== Glomerular proteome of podocyte-specific Thsd7a knockout versus wild-type mice ==

THSD7A is a transmembrane glycoprotein on the podocyte foot processes of the kidney glomerulus, and autoantibodies against it cause a form of membranous nephropathy. Mice with Thsd7a deleted only in podocytes were made with a knockout-first allele. Glomeruli isolated from these mice and from wild-type controls under basal conditions, without any antibody injection, were compared by label-free mass spectrometry.

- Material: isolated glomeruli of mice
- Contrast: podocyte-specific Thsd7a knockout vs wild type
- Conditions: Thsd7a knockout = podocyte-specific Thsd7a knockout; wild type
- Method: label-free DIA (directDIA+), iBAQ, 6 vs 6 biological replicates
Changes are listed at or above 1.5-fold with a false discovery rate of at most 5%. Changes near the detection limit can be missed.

Of 6327 proteins tested, none was higher and 5 lower in “Thsd7a knockout” than in “wild type”.

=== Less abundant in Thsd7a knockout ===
Sanbr (SANT and BTB domain regulator of class switch recombination) [Q68FF0]: 91x, 3/3 agree; Thsd7a (Thrombospondin type-1 domain-containing protein 7A) [Q69ZU6]: 78x, 6/6 agree; Tspan5 (Tetraspanin-5) [P62080]: 22x, 4/4 agree; Sntb2 (Beta-2-syntrophin) [Q61235]: 3.2x, 6/6 agree; Adam10 (Disintegrin and metalloproteinase domain-containing protein 10) [O35598]: 2.4x, 6/6 agree.

Besides THSD7A itself, tetraspanin-5, beta-2-syntrophin and ADAM10 are lower. ADAM10 is a metalloprotease whose activity tetraspanin-5 regulates. This points to a small scaffolding and proteolytic network around THSD7A in podocytes. The largest drop, in SANBR, a protein with no known link to THSD7A, may reflect the genetic background of the engineered line and should be read with caution.